# 3-Dehydroshikimic acid

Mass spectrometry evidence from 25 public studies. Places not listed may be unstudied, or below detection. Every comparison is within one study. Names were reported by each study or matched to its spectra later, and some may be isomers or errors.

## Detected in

* blood serum (Homo sapiens) | 2 studies
* urine (Homo sapiens) | 2 studies
* feces (Homo sapiens) | 2 studies
* cecal contents (Mus musculus) | 2 studies
* blood serum (Mus musculus) | 2 studies
* edible part (Capsicum annuum) | 1 study
* brain (Danio rerio) | 1 study
* eye (Danio rerio) | 1 study
* fin (Danio rerio) | 1 study
* heart (Danio rerio) | 1 study
* intestine (Danio rerio) | 1 study
* liver (Danio rerio) | 1 study
* muscle (Danio rerio) | 1 study
* blood serum (Danio rerio) | 1 study
* edible part (Daucus carota) | 1 study
* fruit (Eriobotrya japonica) | 1 study
* edible part (Fragaria x ananassa) | 1 study
* HOG cells (Homo sapiens) | 1 study
* amniotic fluid (Homo sapiens) | 1 study
* HEK293T cells (Homo sapiens) | 1 study
* edible part (Lactuca sativa) | 1 study
* feces (Mus musculus) | 1 study
* kidney cortex (Mus musculus) | 1 study
* liver (Mus musculus) | 1 study
* cecal contents (Mus musculus with Anaerostipes sp.) | 1 study
* cecal contents (Mus musculus with Citrobacter portucalensis) | 1 study
* blood serum (Mus musculus with Citrobacter portucalensis) | 1 study
* cecum (Mus musculus with Escherichia coli) | 1 study
* cecum (Mus musculus) | 1 study
* urine (Mus musculus) | 1 study
* extensor digitorum longus muscle (Mus musculus) | 1 study
* soleus muscle (Mus musculus) | 1 study
* edible part (Ocimum basilicum) | 1 study
* fruit (Prunus armeniaca) | 1 study
* edible part (Prunus persica) | 1 study
* edible part (Pyrus communis) | 1 study
* adult female worms (Schistosoma mansoni) | 1 study
* feces (microbial community with Homo sapiens) | 1 study

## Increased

* 270 min into clamp vs baseline, in PCOS — EDTA blood samples from adolescents — 1.8x (n=18)
* simplified microbiota colonization vs germ-free — cecum content of 12-week-old mice — 2.1x (n=8)
* SPF microbiota colonization vs germ-free — cecum content of 12-week-old mice — 2.2x (n=7)

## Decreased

* UQCRC1 knockout vs wild type — human HEK293T cells — 1.6x (n=6)